# CBC1 (Serine/threonine-protein kinase 54), Arabidopsis thaliana

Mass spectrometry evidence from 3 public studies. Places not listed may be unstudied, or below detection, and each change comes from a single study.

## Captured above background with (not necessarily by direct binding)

  TurboID-YFP-LTI6b pull-down vs no-bait background control, in Col-0 — streptavidin pull-downs from 5-day-old Arabidopsis thaliana whole seedlings — quantified only in Col-0 LTI6b bait (n=3)
  TurboID-YFP-LTI6b pull-down vs no-bait background control, in cesa3je5 — streptavidin pull-downs from 5-day-old Arabidopsis thaliana whole seedlings — quantified only in je5 LTI6b bait (n=3)
  TurboID-YFP-LTI6b pull-down vs untagged Col-0 background — streptavidin pull-downs from biotin-treated Col-0 seedlings expressing TurboID-YFP-LTI6b vs streptavidin pull-downs from biotin-treated Col-0 seedlings without TurboID construct — quantified only in LTI6b in Col-0 (n=3)
  TurboID-YFP-LTI6b pull-down vs untagged rhm1-1 background — streptavidin pull-downs from biotin-treated rhm1-1 mutant seedlings expressing TurboID-YFP-LTI6b vs streptavidin pull-downs from biotin-treated rhm1-1 mutant seedlings without TurboID construct — quantified only in LTI6b in rhm1-1 (n=3)
  TurboID-ROP6 pull-down vs TurboID-YFP alone, both mock-treated — streptavidin pull-downs from 7-day-old Arabidopsis thaliana seedlings expressing TurboID-Venus-ROP6 vs streptavidin pull-downs from 7-day-old Arabidopsis thaliana seedlings expressing TurboID-YFP — quantified only in ROP6 mock (n=3)
  TurboID-ROP6 pull-down vs TurboID-YFP alone, both IAA-treated — streptavidin pull-downs from 7-day-old Arabidopsis thaliana seedlings expressing TurboID-Venus-ROP6 vs streptavidin pull-downs from 7-day-old Arabidopsis thaliana seedlings expressing TurboID-YFP — 7.1x (n=3)
  NRL5-miniTurbo pull-down vs promoter-only YFP-miniTurbo, both on control plates — miniTurbo proximity-labelling pull-downs from Arabidopsis thaliana seedlings — 4.5x (n=6)
  NRL5-miniTurbo pull-down vs promoter-only YFP-miniTurbo, both under low water potential — miniTurbo proximity-labelling pull-downs from Arabidopsis thaliana seedlings — 4.1x (n=4)
  NRL5 P335L-miniTurbo pull-down vs promoter-only YFP-miniTurbo, both on control plates — miniTurbo proximity-labelling pull-downs from Arabidopsis thaliana seedlings — 4.7x (n=6)